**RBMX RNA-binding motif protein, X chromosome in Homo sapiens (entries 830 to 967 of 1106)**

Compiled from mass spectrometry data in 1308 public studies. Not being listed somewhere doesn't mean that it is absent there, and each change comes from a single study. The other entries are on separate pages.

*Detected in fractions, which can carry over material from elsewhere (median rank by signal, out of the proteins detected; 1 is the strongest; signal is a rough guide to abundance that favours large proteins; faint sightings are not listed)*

pancreatic cancer cell lines, culture medium  #410 of 2900 (2 studies, 400 to 410)
MDA-MB-231 cells, culture medium  #280 of 1400 (2 studies, 120 to 440)
Huh7 cells, culture medium  #280 of 1400 (1 study)
HL-60 cells, SMA-resistant membranes  #280 of 1400 (1 study)
apoptotic bodies, extracellular vesicles  #360 of 2200 (1 study)
OE21 cells, culture medium  #270 of 1200 (1 study)
JEG-3 cells, extracellular vesicles (Homo sapiens with Zika virus)  #320 of 1600 (1 study)
Jurkat cells, SMA-resistant membranes  #310 of 1500 (1 study)
AMO-1 cells, cell surface  #420 of 2600 (1 study)
PANC-1 cells, culture medium  #440 of 2800 (1 study)
H69AR cells, membranes  #240 of 830 (1 study)
NGP cells, plasma membrane  #630 of 5500 (1 study)
HCT116 cells, membranes  #470 of 3100 (2 studies, 100 to 840)
liver, microsomes  #540 of 3800 (1 study)
blood plasma, extracellular vesicles  #280 of 930 (1 study)
JEG-3 cells, extracellular vesicles  #370 of 1600 (1 study)
16HBE14o- cells, extracellular vesicles  #320 of 1200 (1 study)
engineered vascular tissue, soluble extract  #850 of 8100 (1 study)
retina, lysis buffer extract  #630 of 4400 (1 study)
SH-SY5Y cells, plasma membrane  #650 of 4600 (1 study)
dental pulp stem cells, culture medium  #460 of 2300 (1 study)
glioblastoma cells, culture medium  #470 of 2300 (2 studies)
HEK293T cells, lysosomes  #530 of 2700 (1 study)
liver, low-speed pellet  #620 of 3600 (1 study)
WI-26 fibroblasts, culture medium  #470 of 2000 (1 study)
K562 cells, lysosomes  #650 of 3700 (1 study)
NLF cells, plasma membrane  #720 of 4300 (1 study)
cancer-associated fibroblasts, culture medium  #730 of 4100 (1 study)
hippocampus, RIPA buffer extract  #750 of 4200 (1 study)
bone marrow mesenchymal stromal cells, culture medium  #520 of 1900 (1 study)
adipocytes, mitochondria  #530 of 2000 (1 study)
brain microvascular endothelial cells, extracellular vesicles  #640 of 2900 (1 study)
fibroblasts, organelles  #1000 of 6700 (1 study)
colorectal cancer organoids, culture medium  #750 of 3700 (1 study)
HEK293 cells, mitochondria  #1000 of 6900 (3 studies, 800 to 1600)
HEK293T cells, mitochondria  #660 of 2700 (1 study)
aorta, heparin cation exchange peak  #550 of 1900 (1 study)
MDA-MB-231 cells, cytosol  #830 of 4200 (1 study)
HEK293F cells, microsomes  #780 of 3500 (1 study)
HUVEC, culture medium  #740 of 3100 (1 study)
Huh7 cells, cytoplasm  #1000 of 5700 (1 study)
iPSC-derived cortical neurons, insoluble fraction  #770 of 3200 (1 study)
BEAS-2B cells, nucleus  #820 of 3600 (1 study)
PC-3 cells, membranes  #940 of 4600 (1 study)
blood plasma, depleted of abundant proteins  #650 of 2200 (1 study)
SK-N-BE(2)-C cells, plasma membrane  #990 of 4900 (1 study)
NCI-H358 cells in decellularized lung scaffold, extracellular matrix extract (Homo sapiens with Rattus norvegicus)  #760 of 3000 (1 study)
pancreatic cancer cell lines, cell surface  #860 of 3600 (1 study)
HEK293 cells, polysome fractions 9-10  #770 of 2900 (1 study)
HCT116 cells, cytoplasm  #850 of 3200 (1 study)
fibroblasts, organelles (Homo sapiens with Murine respirovirus)  #1200 of 6700 (1 study)
retina, RIPA buffer extract  #1000 of 4600 (1 study)
Jurkat cells, extracellular vesicles  #980 of 4100 (2 studies, 740 to 1200)
LNCaP cells, extracellular vesicles  #990 of 3800 (1 study)
vascular smooth muscle cells, extracellular vesicles  #1000 of 3900 (1 study)
IMR-5 cells, plasma membrane  #1100 of 4500 (1 study)
IMR-90 cells, soluble fraction  #1500 of 7100 (1 study)
nasal epithelial cells, mucus  #1100 of 4000 (1 study)
neuroblastoma xenograft, plasma membrane  #1300 of 4400 (1 study)
A549 cells, late endosomes (Homo sapiens with Influenza A virus)  #1800 of 7200 (1 study)
metastatic melanoma tissue, extracellular vesicles  #1700 of 6000 (1 study)
A549 cells, early endosomes (Homo sapiens with Influenza A virus)  #1900 of 7400 (1 study)
angular gyrus, sarkosyl-insoluble fraction  #2100 of 7500 (1 study)

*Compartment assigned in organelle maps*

nucleus  NCI-H1568 cells, NCI-H1975 cells, NCI-H2009 cells, NCI-H727 cells, MRC-5 cells, U2OS cells, liver, HEK293 cells, SGBS adipocytes, SGBS preadipocytes, iNeurons, CFBE41o- cells

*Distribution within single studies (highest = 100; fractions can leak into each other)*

autonomic ganglia cancer cell lines 100, bone cancer cell lines 84, haematopoietic and lymphoid cancer cell lines 72, upper aerodigestive tract cancer cell lines 67, down to pleura cancer cell lines 36
embryoid bodies 100, induced pluripotent stem cells 75, foreskin fibroblasts 54
SET-2 cells 100, HEL92.1.7 cells 96, UT-7 cells 83, OCI-AML2 cells 82, down to HL-60 cells 28
A375 cells 100, RPMI-7951 cells 81, G-361 cells 71, SK-MEL-1 cells 63, down to SK-MEL-3 cells 42
embryonic stem cells 100, 2102Ep cells 69, foreskin fibroblasts 30
PNT2 cells membranes 100, SK-BR-3 cells membranes 98, Caco-2 cells membranes 24
stromal vascular fraction 100, white adipose tissue 69, adipocytes 42
colorectal cancer cell lines culture medium 100, pancreatic cancer cell lines culture medium 71, lung cancer cell lines culture medium 61, cancer-associated fibroblasts culture medium 42
SW1990 cells 100, MIA PaCa-2 cells 94, HPAC cells 67, Panc 10.05 cells 59, down to AsPC-1 cells 48
PH5CH-LTm cells 100, PH5CM-LTb1 cells 83, PH5CH cells 81, Huh7 cells 79, down to HuH-1 cells 48
fractions of neural stem cells: nucleus 100, cytosol 16, whole 14
fractions of HEK293T cells: microsomes 100, REEP5-positive ER membrane vesicles 15, whole 12
fractions of HEK293T cells: microsomes 100, whole 14, SEC61b-positive ER membrane vesicles 8
fractions of MDA-MB-231 cells: small extracellular vesicles 100, blebbisomes 81, large extracellular vesicles 68, motile vesicles 23

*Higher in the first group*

SARS-CoV-2 infection vs mock, in primary human brain astrocytes cultured from healthy cortical tissue: 1.3-fold (n=3)
HIV-1 and SARS-CoV-2 co-infection vs mock, in primary human brain astrocytes cultured from healthy cortical tissue: 1.8-fold (n=3)
7 days storage vs immediate processing, citrate tube, in large extracellular vesicles isolated from blood plasma of healthy adults: quantified only in Citrate 7 d (n=3)
development group (neonates and infants) vs children and adults, in brain microvessels isolated from post-mortem human cortex: 2.2-fold (n=10)
day 25 vs day 0 of differentiation, in human cerebral organoids derived from stem cells: 1.5-fold (n=4)
colon tumour vs non-tumour mucosa, in extracellular vesicles isolated from the interstitium of human colon tissue: 2-fold (n=10)
cysteine vs untreated, in human cultured cells: 1.6-fold (n=3)
embryoid bodies vs iPSCs, in embryoid bodies differentiated from human hi12 iPSCs vs human hi12 induced pluripotent stem cells: 1.3-fold (n=3)
cerebral amyloid angiopathy vs non-demented controls (Braak 0-3), in frontal cortex tissue homogenates from human donors: 1.5-fold (n=5)
middle-dose deoxynivalenol vs DMSO vehicle, in differentiated human HepaRG hepatocyte-like cells: 2.6-fold (n=4)
iPSC 201B7 vs parental dermal fibroblasts, in human induced pluripotent stem cells 201B7 vs human dermal fibroblasts HDF1388 in culture: 2.1-fold (n=3)
aneurysm tissue without thrombus vs control aorta, in infrarenal abdominal aorta tissue from human adults: 1.9-fold (n=5)
JC polyomavirus infection (day 14) vs mock infection, in small extracellular vesicles from the supernatant of human iPSC-derived astrocytes: 1.8-fold (n=4)
JC polyomavirus infection (day 21) vs mock infection, in small extracellular vesicles from the supernatant of human iPSC-derived astrocytes: 4.9-fold (n=4)
JC polyomavirus infection (day 28) vs mock infection, in small extracellular vesicles from the supernatant of human iPSC-derived astrocytes: 4.9-fold (n=4)
day 5 vs day 0 of doxycycline-induced NGN3 differentiation, in human NGN3-inducible iPSC-derived neurons (NGN3m line) differentiated in culture: 1.9-fold (n=3)
day 4 of differentiation vs day 0 iPSCs, in human Ff-I01 iPSCs differentiated into hepatocyte-like cells in 2D culture: 1.4-fold (n=2)
day 7 of differentiation vs day 0 iPSCs, in human Ff-I01 iPSCs differentiated into hepatocyte-like cells in 2D culture: 1.7-fold (n=3)
day 9 of differentiation vs day 0 iPSCs, in human Ff-I01 iPSCs differentiated into hepatocyte-like cells in 2D culture: 1.8-fold (n=3)
day 11 of differentiation vs day 0 iPSCs, in human Ff-I01 iPSCs differentiated into hepatocyte-like cells in 2D culture: 1.7-fold (n=3)
PMA vs untreated, in SNORD91A-inactivated cells, in human K562 cells with SNORD91A gene inactivated: 1.7-fold (n=4)
diabetic kidney disease vs non-diseased kidney, in formalin-fixed paraffin-embedded kidney explant tissue from humans: 1.6-fold (n=5)
hepatocellular carcinoma tumor vs adjacent non-tumor tissue, in liver tissue from patients with hepatocellular carcinoma: 1.7-fold (n=124)
lymphocyte-rich hepatocellular carcinoma vs adjacent normal tissue, in formalin-fixed paraffin-embedded liver tissue from patients with hepatocellular carcinoma: 1.8-fold (n=13)
palbociclib (7 days) vs DMSO, in serum-free culture medium of human MDA-MB-231 breast cancer cells: 1.4-fold (n=3)
formalin-fixed paraffin-embedded vs fresh frozen preservation, in WHO grade I meningioma tumour tissue from patients: 2.8-fold (n=8)
wild-type COX4I1 cDNA vs empty vector, in mitochondria isolated from COX4I1-knockout human MOLM-13 leukemia cells: 1.7-fold (n=3)
pancreatoblastoma vs normal, in formalin-fixed paraffin-embedded pancreas tissue from people: 2.1-fold (n=9)
crenolanib vs PDGFB, in conditioned medium of human pancreatic stellate cells: quantified only in Crenolanib (n=3)
10 µM KBU2046 (72 h) vs DMSO vehicle, in human PC3 prostate cancer cells: 1.7-fold (n=3)
10 µM TBBPA vs DMSO (8 days), in in vitro differentiated human SGBS adipocytes: 1.9-fold (n=4)
synovial sarcoma vs undifferentiated pleomorphic sarcoma, in formalin-fixed paraffin-embedded soft tissue sarcoma tumours from patients: 1.9-fold (n=8)
FB23-2 (8 µM, 24 h) vs DMSO, in patient-derived SU-DIPGXIII diffuse midline glioma cells: 2.2-fold (n=3)
oxaliplatin vs untreated, both with OGT knockdown, in human SW620 colorectal cancer cells: 1.9-fold (n=3)
early-onset Alzheimer's disease vs age-matched cognitively unimpaired younger controls, in post-mortem middle temporal lobe grey matter from human donors: 2.1-fold (n=11)
TNF plus cycloheximide (24 h) vs before treatment, in culture supernatant of human THP-1 cells: 1.7-fold (n=4)

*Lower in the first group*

PeS-9 (4 µM, 48 h) vs DMSO vehicle, in human 22Rv1 prostate cancer cells: 1.5-fold (n=3)
A922500 (DGAT1 inhibitor, 72 h) vs untreated, in human A375 melanoma cells: 1.6-fold (n=3)
severe calcific aortic stenosis vs non-stenotic controls, in aortic valve tissue from human patients: 2-fold (n=9)
EBV infection (7 days) vs uninfected, in primary B cells isolated from human peripheral blood and cultured: 1.4-fold (n=3)
EBV infection (14 days) vs uninfected, in primary B cells isolated from human peripheral blood and cultured: 1.4-fold (n=3)
EBV infection (28 days) vs uninfected, in primary B cells isolated from human peripheral blood and cultured: 1.4-fold (n=3)
TWS119 (7 µmol/L) vs DMSO, in chronically stimulated human primary CD8+ T cells expanded in culture: 2.1-fold (n=3)
day 120 vs day 0 of differentiation, in human cerebral organoids derived from stem cells: 1.6-fold (n=4)
cortical organoids (BrainPhys medium) vs undifferentiated iPSCs, in 10-week cortical organoids differentiated from human induced pluripotent stem cells vs human induced pluripotent stem cells (UCLiOO017-A-1 line): 4.1-fold (n=3)
Httex1 72Q vs Httex1 16Q, in urea-soluble insoluble fraction of human HEK293 cells transfected with huntingtin exon 1 constructs: 2.3-fold (n=3)
Httex1 72Q-GFP vs GFP alone, in urea-soluble insoluble fraction of human HEK293 cells transfected with huntingtin exon 1 constructs: 1.8-fold (n=3)
LYSET knockout vs wild type, in lysosomes purified from human HEK293T cells: 2.8-fold (n=3)
14 days on 3D PDMS scaffolds vs day 0, in CD34-positive hematopoietic stem cells from mobilized peripheral blood of healthy donors, expanded in vitro: 1.6-fold (n=4)
day 12 of hepatogenic differentiation vs day 0 undifferentiated, in human induced pluripotent stem cells undergoing hepatogenic differentiation: 2-fold (n=4)
day 12 of HC3X differentiation vs day 0 undifferentiated, in human induced pluripotent stem cells undergoing hepatogenic differentiation: 2.5-fold (n=4)
day 20 of HC3X differentiation vs day 0 undifferentiated, in human induced pluripotent stem cells undergoing hepatogenic differentiation: 2.6-fold (n=4)
25 µM mitragynine (24 h) vs DMSO vehicle, in human HT-29 colorectal adenocarcinoma cells: 1.5-fold (n=5)
day 1 vs day 0 of neuronal differentiation, in H9 human embryonic stem cells differentiating into induced neurons by NGN2 induction: 1.4-fold (n=2)
day 2 vs day 0 of neuronal differentiation, in H9 human embryonic stem cells differentiating into induced neurons by NGN2 induction: 1.7-fold (n=2)
day 4 vs day 0 of neuronal differentiation, in H9 human embryonic stem cells differentiating into induced neurons by NGN2 induction: 1.5-fold (n=2)
day 6 vs day 0 of neuronal differentiation, in H9 human embryonic stem cells differentiating into induced neurons by NGN2 induction: 1.4-fold (n=2)
9 days of differentiation vs undifferentiated iPSCs, in human iPSC-derived NGN2-induced glial-free excitatory neurons (igNeurons) differentiated from iPSCs: 1.8-fold (n=3)
day 40 neurons vs undifferentiated iPSCs, in human iPSC-derived NGN2-induced glial-free excitatory neurons (igNeurons) differentiated from iPSCs: 4.1-fold (n=3)
day 14 of neuronal induction vs undifferentiated iPSCs, in human iPSC-derived cells carrying doxycycline-inducible NGN2, cultured feeder-free: 1.8-fold (n=3)